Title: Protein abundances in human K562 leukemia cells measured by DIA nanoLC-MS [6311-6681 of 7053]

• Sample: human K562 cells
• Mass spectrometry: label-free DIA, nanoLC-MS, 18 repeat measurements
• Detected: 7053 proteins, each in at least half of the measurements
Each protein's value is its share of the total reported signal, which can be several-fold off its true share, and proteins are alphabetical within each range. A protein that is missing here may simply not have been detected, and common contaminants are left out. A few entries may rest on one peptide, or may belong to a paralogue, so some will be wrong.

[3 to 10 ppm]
Gene,Protein id,Protein
AAK1,Q2M2I8,AP2-associated protein kinase 1
AASDH,Q4L235,Beta-alanine-activating enzyme
ABHD17B,Q5VST6,Alpha/beta hydrolase domain-containing protein 17B
ACAD10,Q6JQN1,Acyl-CoA dehydrogenase family member 10
ACTR1B,P42025,Beta-centractin
AGGF1,Q8N302,Angiogenic factor with G patch and FHA domains 1
AKAP10,O43572,"A-kinase anchor protein 10, mitochondrial"
ALG3,Q92685,"Dol-P-Man:Man(5)GlcNAc(2)-PP-Dol alpha-1,3-mannosyltransferase"
AP1AR,Q63HQ0,AP-1 complex-associated regulatory protein
ARF1,P84077,ADP-ribosylation factor 1
ARHGAP25,P42331,Rho GTPase-activating protein 25
ARHGAP45,Q92619,Rho GTPase-activating protein 45
ARMCX5,Q6P1M9,Armadillo repeat-containing X-linked protein 5
ARSA,P15289,Arylsulfatase A
ASAP3,Q8TDY4,"Arf-GAP with SH3 domain, ANK repeat and PH domain-containing protein 3"
ATP12A,P54707,Potassium-transporting ATPase alpha chain 2
ATXN7L2,Q5T6C5,Ataxin-7-like protein 2
B3GALT6,Q96L58,"Beta-1,3-galactosyltransferase 6"
BCL9L,Q86UU0,B-cell CLL/lymphoma 9-like protein
BDP1,A6H8Y1,Transcription factor TFIIIB component B'' homolog
BICRA,Q9NZM4,BRD4-interacting chromatin-remodeling complex-associated protein
BMX,P51813,Cytoplasmic tyrosine-protein kinase BMX
BRMS1L,Q5PSV4,Breast cancer metastasis-suppressor 1-like protein
C1GALT1,Q9NS00,Glycoprotein-N-acetylgalactosamine 3-beta-galactosyltransferase 1
C2CD2,Q9Y426,C2 domain-containing protein 2
C3orf38,Q5JPI3,Uncharacterized protein C3orf38
C5orf24,Q7Z6I8,UPF0461 protein C5orf24
C6orf120,Q7Z4R8,UPF0669 protein C6orf120
CASKIN2,Q8WXE0,Caskin-2
CCDC82,Q8N4S0,Coiled-coil domain-containing protein 82
CCHCR1,Q8TD31,Coiled-coil alpha-helical rod protein 1
CD82,P27701,CD82 antigen
CDC37L1,Q7L3B6,Hsp90 co-chaperone Cdc37-like 1
CDK16,Q00536,Cyclin-dependent kinase 16
CENPN,Q96H22,Centromere protein N
CENPX,A8MT69,Centromere protein X
CEP63,Q96MT8,Centrosomal protein of 63 kDa
CEP83,Q9Y592,Centrosomal protein of 83 kDa
CEP85L,Q5SZL2,Centrosomal protein of 85 kDa-like
CFAP418,Q96NL8,Cilia- and flagella-associated protein 418
CHFR,Q96EP1,E3 ubiquitin-protein ligase CHFR
CHPF,Q8IZ52,Chondroitin sulfate synthase 2
CMC1,Q7Z7K0,COX assembly mitochondrial protein homolog
CNTRL,Q7Z7A1,Centriolin
COP1,Q8NHY2,E3 ubiquitin-protein ligase COP1
COQ4,Q9Y3A0,"Ubiquinone biosynthesis protein COQ4 homolog, mitochondrial"
COX6A1,P12074,"Cytochrome c oxidase subunit 6A1, mitochondrial"
CPED1,A4D0V7,Cadherin-like and PC-esterase domain-containing protein 1
CPLX1,O14810,Complexin-1
CRAT,P43155,Carnitine O-acetyltransferase
CTSS,P25774,Cathepsin S
DESI2,Q9BSY9,Deubiquitinase DESI2
DET1,Q7L5Y6,DET1 homolog
DNMBP,Q6XZF7,Dynamin-binding protein
DPH7,Q9BTV6,Diphthine methyltransferase
DPP8,Q6V1X1,Dipeptidyl peptidase 8
DPYSL2,Q16555,Dihydropyrimidinase-related protein 2
DSTYK,Q6XUX3,Dual serine/threonine and tyrosine protein kinase
DUS4L,O95620,tRNA-dihydrouridine(20a/20b) synthase [NAD(P)+]-like
DYNC2LI1,Q8TCX1,Cytoplasmic dynein 2 light intermediate chain 1
EEF1AKMT2,Q5JPI9,EEF1A lysine methyltransferase 2
EFCAB2,Q5VUJ9,Dynein regulatory complex protein 8
EGFL7,Q9UHF1,Epidermal growth factor-like protein 7
EI24,O14681,Etoposide-induced protein 2.4 homolog
EOGT,Q5NDL2,EGF domain-specific O-linked N-acetylglucosamine transferase
ERCC8,Q13216,DNA excision repair protein ERCC-8
ERLEC1,Q96DZ1,Endoplasmic reticulum lectin 1
ETV3,P41162,ETS translocation variant 3
FADS3,Q9Y5Q0,Fatty acid desaturase 3
FAIM,Q9NVQ4,Fas apoptotic inhibitory molecule 1
FAM185A,Q8N0U4,Protein FAM185A
FBXW2,Q9UKT8,F-box/WD repeat-containing protein 2
FBXW8,Q8N3Y1,F-box/WD repeat-containing protein 8
FHIP2A,Q5W0V3,FHF complex subunit HOOK interacting protein 2A
FNBP1L,Q5T0N5,Formin-binding protein 1-like
FTH1,P02794,Ferritin heavy chain
FUT11,Q495W5,GDP-fucose protein O-fucosyltransferase 4
GDAP1,Q8TB36,Ganglioside-induced differentiation-associated protein 1
GFOD2,Q3B7J2,Glucose-fructose oxidoreductase domain-containing protein 2
GGT3P/GGT1/GGT2P,A6NGU5,Putative glutathione hydrolase 3 proenzyme
GID4,Q8IVV7,Glucose-induced degradation protein 4 homolog
GOSR2,O14653,Golgi SNAP receptor complex member 2
GPSM1,Q86YR5,G-protein-signaling modulator 1
GRN,P28799,Progranulin
GSTM4,Q03013,Glutathione S-transferase Mu 4
GUSB,P08236,Beta-glucuronidase
HASPIN,Q8TF76,Serine/threonine-protein kinase haspin
HKDC1,Q2TB90,Hexokinase HKDC1
HOOK2,Q96ED9,Protein Hook homolog 2
HPS3,Q969F9,BLOC-2 complex member HPS3
HROB,Q8N3J3,Homologous recombination OB-fold protein
HYCC1,Q9BYI3,Hyccin
ICE1,Q9Y2F5,Little elongation complex subunit 1
ING4,Q9UNL4,Inhibitor of growth protein 4
IPPK,Q9H8X2,Inositol-pentakisphosphate 2-kinase
ITPKC,Q96DU7,Inositol-trisphosphate 3-kinase C
JAK1,P23458,Tyrosine-protein kinase JAK1
KAT14,Q9H8E8,Cysteine-rich protein 2-binding protein
KBTBD4,Q9NVX7,Kelch repeat and BTB domain-containing protein 4
KDELR1,P24390,ER lumen protein-retaining receptor 1
KLHL22,Q53GT1,Kelch-like protein 22
LAMB1,P07942,Laminin subunit beta-1
LAMTOR4,Q0VGL1,Ragulator complex protein LAMTOR4
LIMK2,P53671,LIM domain kinase 2
LIN37,Q96GY3,Protein lin-37 homolog
LIN52,Q52LA3,Protein lin-52 homolog
LIX1L,Q8IVB5,LIX1-like protein
LLGL2,Q6P1M3,LLGL scribble cell polarity complex component 2
LMBRD1,Q9NUN5,Lysosomal cobalamin transport escort protein LMBD1
LRFN1,Q9P244,Leucine-rich repeat and fibronectin type III domain-containing protein 1
LRRC8D,Q7L1W4,Volume-regulated anion channel subunit LRRC8D
LTO1,Q8WV07,Protein LTO1 homolog
MAGT1,Q9H0U3,Dolichyl-diphosphooligosaccharide--protein glycosyltransferase subunit MAGT1
MAN1A1,P33908,"Mannosyl-oligosaccharide 1,2-alpha-mannosidase IA"
MANBA,O00462,Beta-mannosidase
MARCKS,P29966,Myristoylated alanine-rich C-kinase substrate
MATK,P42679,Megakaryocyte-associated tyrosine-protein kinase
MBOAT2,Q6ZWT7,Membrane-bound glycerophospholipid O-acyltransferase 2
MBTD1,Q05BQ5,MBT domain-containing protein 1
MCEE,Q96PE7,"Methylmalonyl-CoA epimerase, mitochondrial"
MCUB,Q9NWR8,"Calcium uniporter regulatory subunit MCUb, mitochondrial"
MED13L,Q71F56,Mediator of RNA polymerase II transcription subunit 13-like
MEIS2,O14770,Homeobox protein Meis2
METTL21A,Q8WXB1,Protein N-lysine methyltransferase METTL21A
METTL6,Q8TCB7,tRNA N(3)-cytidine methyltransferase METTL6
MFF,Q9GZY8,Mitochondrial fission factor
MFSD5,Q6N075,Molybdate-anion transporter
MGAT5,Q09328,"Alpha-1,6-mannosylglycoprotein 6-beta-N-acetylglucosaminyltransferase A"
MGST2,Q99735,Microsomal glutathione S-transferase 2
MICA,Q29983,MHC class I polypeptide-related sequence A
MICU1,Q9BPX6,"Calcium uptake protein 1, mitochondrial"
MIS18BP1,Q6P0N0,Mis18-binding protein 1
MLYCD,O95822,"Malonyl-CoA decarboxylase, mitochondrial"
MMACHC,Q9Y4U1,Cyanocobalamin reductase / alkylcobalamin dealkylase
MSRA,Q9UJ68,Mitochondrial peptide methionine sulfoxide reductase
MT2A/MT1E/MT1G/…,P02795,Metallothionein-2
MTMR3,Q13615,"Phosphatidylinositol-3,5-bisphosphate 3-phosphatase MTMR3"
MUC1,P15941,Mucin-1
MUS81,Q96NY9,Structure-specific endonuclease subunit MUS81
MYADM,Q96S97,Myeloid-associated differentiation marker
NABP1,Q96AH0,SOSS complex subunit B2
NAGLU,P54802,Alpha-N-acetylglucosaminidase
NAT9,Q9BTE0,Alpha/beta-tubulin-N-acetyltransferase 9
NCKAP1L,P55160,Nck-associated protein 1-like
NCOA7,Q8NI08,Nuclear receptor coactivator 7
NDUFA11,Q86Y39,NADH dehydrogenase [ubiquinone] 1 alpha subcomplex subunit 11
NDUFAF6,Q330K2,"NADH dehydrogenase (ubiquinone) complex I, assembly factor 6"
NEK3,P51956,Serine/threonine-protein kinase Nek3
NET1,Q7Z628,Neuroepithelial cell-transforming gene 1 protein
NFIX,Q14938,Nuclear factor 1 X-type
NOTCH1,P46531,Neurogenic locus notch homolog protein 1
OTUD3,Q5T2D3,OTU domain-containing protein 3
PABIR2,Q7Z309,PABIR family member 2
PAGE4,O60829,P antigen family member 4
PALM3,A6NDB9,Paralemmin-3
PANK1,Q8TE04,Pantothenate kinase 1
PARP4,Q9UKK3,Protein mono-ADP-ribosyltransferase PARP4
PDIK1L,Q8N165,Serine/threonine-protein kinase PDIK1L
PDRG1,Q9NUG6,p53 and DNA damage-regulated protein 1
PEX16,Q9Y5Y5,Peroxisomal membrane protein PEX16
PEX26,Q7Z412,Peroxisome assembly protein 26
PHF1,O43189,PHD finger protein 1
PHOSPHO2,Q8TCD6,Pyridoxal phosphate phosphatase PHOSPHO2
PIP4P1,Q86T03,"Type 1 phosphatidylinositol 4,5-bisphosphate 4-phosphatase"
PIP4P2,Q8N4L2,"Type 2 phosphatidylinositol 4,5-bisphosphate 4-phosphatase"
PKNOX1,P55347,Homeobox protein PKNOX1
PLEKHM2,Q8IWE5,Pleckstrin homology domain-containing family M member 2
POLK,Q9UBT6,DNA polymerase kappa
PPM1D,O15297,Protein phosphatase 1D
PPP2R3C,Q969Q6,Serine/threonine-protein phosphatase 2A regulatory subunit B'' subunit gamma
PRNP,P04156,Major prion protein
PROS1,P07225,Vitamin K-dependent protein S
R3HCC1L,Q7Z5L2,Coiled-coil domain-containing protein R3HCC1L
RAB28,P51157,Ras-related protein Rab-28
RAD51D,O75771,DNA repair protein RAD51 homolog 4
RANGRF,Q9HD47,Ran guanine nucleotide release factor
RASA1,P20936,Ras GTPase-activating protein 1
RASSF1,Q9NS23,Ras association domain-containing protein 1
RASSF7,Q02833,Ras association domain-containing protein 7
RAVER2,Q9HCJ3,Ribonucleoprotein PTB-binding 2
RBBP8,Q99708,DNA endonuclease RBBP8
RBM48,Q5RL73,RNA-binding protein 48
RCAN1,P53805,Calcipressin-1
RCN3,Q96D15,Reticulocalbin-3
REEP3,Q6NUK4,Receptor expression-enhancing protein 3
RETSAT,Q6NUM9,"All-trans-retinol 13,14-reductase"
REXO5,Q96IC2,RNA exonuclease 5
RGP1,Q92546,RAB6A-GEF complex partner protein 2
RIC1,Q4ADV7,Guanine nucleotide exchange factor subunit RIC1
RILPL2,Q969X0,RILP-like protein 2
RLIM,Q9NVW2,E3 ubiquitin-protein ligase RLIM
RNF168,Q8IYW5,E3 ubiquitin-protein ligase RNF168
RNF34,Q969K3,E3 ubiquitin-protein ligase RNF34
RNF8,O76064,E3 ubiquitin-protein ligase RNF8
RP2,O75695,Protein XRP2
RPL26L1,Q9UNX3,Ribosomal protein uL24-like
RPL34,P49207,Large ribosomal subunit protein eL34
RPUSD1,Q9UJJ7,RNA pseudouridylate synthase domain-containing protein 1
RUNDC1,Q96C34,RUN domain-containing protein 1
RYBP,Q8N488,RING1 and YY1-binding protein
S100A4,P26447,Protein S100-A4
SELENOK,Q9Y6D0,Selenoprotein K
SENP2,Q9HC62,Sentrin-specific protease 2
SERF2,P84101,Small EDRK-rich factor 2
SERINC1,Q9NRX5,Serine incorporator 1
SESN1,Q9Y6P5,Sestrin-1
SETD5,Q9C0A6,Histone-lysine N-methyltransferase SETD5
SFR1,Q86XK3,Swi5-dependent recombination DNA repair protein 1 homolog
SH2D2A,Q9NP31,SH2 domain-containing protein 2A
SIDT2,Q8NBJ9,SID1 transmembrane family member 2
SIK2,Q9H0K1,Serine/threonine-protein kinase SIK2
SIN3B,O75182,Paired amphipathic helix protein Sin3b
SLC10A7,Q0GE19,Sodium/bile acid cotransporter 7
SLC20A2,Q08357,Sodium-dependent phosphate transporter 2
SLC25A37,Q9NYZ2,Mitoferrin-1
SLC25A38,Q96DW6,Mitochondrial glycine transporter
SLC29A2,Q14542,Equilibrative nucleoside transporter 2
SLC39A6,Q13433,Zinc transporter ZIP6
SLC43A1,O75387,Large neutral amino acids transporter small subunit 3
SLC43A3,Q8NBI5,Equilibrative nucleobase transporter 1
SLC7A6,Q92536,Y+L amino acid transporter 2
SMIM11,P58511,Small integral membrane protein 11
SMIM8,Q96KF7,Small integral membrane protein 8
SNAPC2,Q13487,snRNA-activating protein complex subunit 2
SNRNP35,Q16560,U11/U12 small nuclear ribonucleoprotein 35 kDa protein
SNX18,Q96RF0,Sorting nexin-18
SNX24,Q9Y343,Sorting nexin-24
SPINDOC,Q9BUA3,Spindlin interactor and repressor of chromatin-binding protein
SPRYD3,Q8NCJ5,SPRY domain-containing protein 3
SREK1IP1,Q8N9Q2,Protein SREK1IP1
STRIP2,Q9ULQ0,Striatin-interacting protein 2
SUMF1,Q8NBK3,Formylglycine-generating enzyme
SUN1,O94901,SUN domain-containing protein 1
TAF9,Q16594,Transcription initiation factor TFIID subunit 9
TBC1D2B,Q9UPU7,TBC1 domain family member 2B
TCEA2,Q15560,Transcription elongation factor A protein 2
TCHP,Q9BT92,Trichoplein keratin filament-binding protein
TCP11L1,Q9NUJ3,T-complex protein 11-like protein 1
TDRD7,Q8NHU6,Tudor domain-containing protein 7
TEPSIN,Q96N21,AP-4 complex accessory subunit Tepsin
TFE3,P19532,Transcription factor E3
TFPT,P0C1Z6,TCF3 fusion partner
TGFBR3,Q03167,Transforming growth factor beta receptor type 3
THAP7,Q9BT49,THAP domain-containing protein 7
TICAM1,Q8IUC6,TIR domain-containing adapter molecule 1
TICRR,Q7Z2Z1,Treslin
TMED3,Q9Y3Q3,Transmembrane emp24 domain-containing protein 3
TMEM237,Q96Q45,Transmembrane protein 237
TMEM259,Q4ZIN3,Membralin
TMEM9,Q9P0T7,Proton-transporting V-type ATPase complex assembly regulator TMEM9
TNFRSF10B,O14763,Tumor necrosis factor receptor superfamily member 10B
TNKS,O95271,Poly [ADP-ribose] polymerase tankyrase-1
TOR2A,Q5JU69,Torsin-2A
TPRG1L,Q5T0D9,Tumor protein p63-regulated gene 1-like protein
TRAF7,Q6Q0C0,E3 ubiquitin-protein ligase TRAF7
TRPM4,Q8TD43,Transient receptor potential cation channel subfamily M member 4
TTC28,Q96AY4,Tetratricopeptide repeat protein 28
TTC7B,Q86TV6,Tetratricopeptide repeat protein 7B
TUBB3,Q13509,Tubulin beta-3 chain
TUBGCP6,Q96RT7,Gamma-tubulin complex component 6
UBE2J1,Q9Y385,Ubiquitin-conjugating enzyme E2 J1
UBE2L6,O14933,Ubiquitin/ISG15-conjugating enzyme E2 L6
UHRF2,Q96PU4,E3 ubiquitin-protein ligase UHRF2
UNC119,Q13432,Protein unc-119 homolog A
USP30,Q70CQ3,Ubiquitin carboxyl-terminal hydrolase 30
USP33,Q8TEY7,Ubiquitin carboxyl-terminal hydrolase 33
VSIR,Q9H7M9,V-type immunoglobulin domain-containing suppressor of T-cell activation
WAS,P42768,Actin nucleation-promoting factor WAS
WWC2,Q6AWC2,Protein WWC2
WWOX,Q9NZC7,WW domain-containing oxidoreductase
YIPF6,Q96EC8,Protein YIPF6
ZBTB24,O43167,Zinc finger and BTB domain-containing protein 24
ZBTB39,O15060,Zinc finger and BTB domain-containing protein 39
ZBTB47,Q9UFB7,Zinc finger and BTB domain-containing protein 47
ZDHHC3,Q9NYG2,Palmitoyltransferase ZDHHC3
ZDHHC7,Q9NXF8,Palmitoyltransferase ZDHHC7
ZFAND3,Q9H8U3,AN1-type zinc finger protein 3
ZNF121,P58317,Zinc finger protein 121
ZNF239,Q16600,Zinc finger protein 239
ZNF280D,Q6N043,Zinc finger protein 280D
ZNF3,P17036,Zinc finger protein 3
ZNF317,Q96PQ6,Zinc finger protein 317
ZNF407,Q9C0G0,Zinc finger protein 407
ZNF496,Q96IT1,Zinc finger protein 496
ZNF526,Q8TF50,Zinc finger protein 526
ZNF670,Q9BS34,Zinc finger protein 670
ZNF692,Q9BU19,Zinc finger protein 692
ZNF740,Q8NDX6,Zinc finger protein 740
ZNF777,Q9ULD5,Zinc finger protein 777
ZNF99,A8MXY4,Zinc finger protein 99
ZRANB3,Q5FWF4,DNA annealing helicase and endonuclease ZRANB3
ZSCAN26,Q16670,Zinc finger and SCAN domain-containing protein 26

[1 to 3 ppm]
Gene,Accession,Description
ADAT1,Q9BUB4,tRNA-specific adenosine deaminase 1
AP3B2,Q13367,AP-3 complex subunit beta-2
APBA3,O96018,Amyloid-beta A4 precursor protein-binding family A member 3
ARL13B,Q3SXY8,ADP-ribosylation factor-like protein 13B
AURKC,Q9UQB9,Aurora kinase C
BLZF1,Q9H2G9,Golgin-45
C19orf25,Q9UFG5,UPF0449 protein C19orf25
CAMKMT,Q7Z624,Calmodulin-lysine N-methyltransferase
CCNE1,P24864,G1/S-specific cyclin-E1
CCNQ,Q8N1B3,Cyclin-Q
CD44,P16070,CD44 antigen
CEFIP,Q711Q0,Cardiac-enriched FHL2-interacting protein
CLDND1,Q9NY35,Claudin domain-containing protein 1
CNK3/IPCEF1,G9CGD6,CNK3/IPCEF1 fusion protein
CRACR2A,Q9BSW2,EF-hand calcium-binding domain-containing protein 4B
DCAF12,Q5T6F0,DDB1- and CUL4-associated factor 12
DGKQ,P52824,Diacylglycerol kinase theta
E4F1,Q66K89,Transcription factor E4F1
EPB41L5,Q9HCM4,Band 4.1-like protein 5
ERGIC1,Q969X5,Endoplasmic reticulum-Golgi intermediate compartment protein 1
F13A1,P00488,Coagulation factor XIII A chain
FAM53C,Q9NYF3,Protein FAM53C
FOXJ2,Q9P0K8,Forkhead box protein J2
GLTP,Q9NZD2,Glycolipid transfer protein
GNG12,Q9UBI6,Guanine nucleotide-binding protein G(I)/G(S)/G(O) subunit gamma-12
GTF2H2C,Q6P1K8,General transcription factor IIH subunit 2-like protein
HDAC8,Q9BY41,Histone deacetylase 8
HDHD2,Q9H0R4,Haloacid dehalogenase-like hydrolase domain-containing protein 2
HPS1,Q92902,BLOC-3 complex member HPS1
IMMP1L,Q96LU5,Mitochondrial inner membrane protease subunit 1
INO80B,Q9C086,INO80 complex subunit B
IRS2,Q9Y4H2,Insulin receptor substrate 2
ITGB5,P18084,Integrin beta-5
ITPR3,Q14573,"Inositol 1,4,5-trisphosphate-gated calcium channel ITPR3"
JRKL,Q9Y4A0,Jerky protein homolog-like
KHK,P50053,Ketohexokinase
KHNYN,O15037,Protein KHNYN
KPNA5,O15131,Importin subunit alpha-6
LPCAT2,Q7L5N7,Lysophosphatidylcholine acyltransferase 2
LRP10,Q7Z4F1,Low-density lipoprotein receptor-related protein 10
MAN2A1,Q16706,Alpha-mannosidase 2
MED19,A0JLT2,Mediator of RNA polymerase II transcription subunit 19
MPDZ,O75970,Multiple PDZ domain protein
OSBP2,Q969R2,Oxysterol-binding protein 2
PALM,O75781,Paralemmin-1
PPP1R21,Q6ZMI0,Protein phosphatase 1 regulatory subunit 21
PPRC1,Q5VV67,Peroxisome proliferator-activated receptor gamma coactivator-related protein 1
PPTC7,Q8NI37,Protein phosphatase PTC7 homolog
PTOV1,Q86YD1,Prostate tumor-overexpressed gene 1 protein
RAB11FIP5,Q9BXF6,Rab11 family-interacting protein 5
RAB40C,Q96S21,Ras-related protein Rab-40C
REST,Q13127,RE1-silencing transcription factor
RGPD2,P0DJD1,RANBP2-like and GRIP domain-containing protein 2
RNF166,Q96A37,E3 ubiquitin-protein ligase RNF166
RUSC2,Q8N2Y8,AP-4 complex accessory subunit RUSC2
SERPINA10,Q9UK55,Protein Z-dependent protease inhibitor
SH3PXD2A,Q5TCZ1,SH3 and PX domain-containing protein 2A
SLC39A7,Q92504,Zinc transporter SLC39A7
SREBF2,Q12772,Sterol regulatory element-binding protein 2
STPG2,Q8N412,Sperm-tail PG-rich repeat-containing protein 2
TEAD4,Q15561,Transcriptional enhancer factor TEF-3
TERF1,P54274,Telomeric repeat-binding factor 1
TEX2,Q8IWB9,Testis-expressed protein 2
TMEM245,Q9H330,Transmembrane protein 245
TMEM41B,Q5BJD5,Transmembrane protein 41B
TMEM87B,Q96K49,Transmembrane protein 87B
TNRC18,O15417,Trinucleotide repeat-containing gene 18 protein
TTLL4,Q14679,Tubulin monoglutamylase TTLL4
UBXN2A,P68543,UBX domain-containing protein 2A
USP46,P62068,Ubiquitin carboxyl-terminal hydrolase 46
VGLL4,Q14135,Transcription cofactor vestigial-like protein 4
VMP1,Q96GC9,Vacuole membrane protein 1
YAF2,Q8IY57,YY1-associated factor 2
ZBTB40,Q9NUA8,Zinc finger and BTB domain-containing protein 40
ZER1,Q7Z7L7,Protein zer-1 homolog
ZMYND11,Q15326,Zinc finger MYND domain-containing protein 11
ZNF184,Q99676,Zinc finger protein 184
ZNF414,Q96IQ9,Zinc finger protein 414
ZYG11A,Q6WRX3,Protein zyg-11 homolog A